# APZ42_012615 (Ras GTP-binding protein Rho1), Daphnia magna

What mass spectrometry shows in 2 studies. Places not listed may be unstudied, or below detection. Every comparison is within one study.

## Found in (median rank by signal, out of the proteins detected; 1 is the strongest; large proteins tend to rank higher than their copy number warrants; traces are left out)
gut | rank 380 of 5000 (1 study)
whole body | rank 650 of 4400 (1 study)
whole organism | rank 1300 of 2300 (1 study)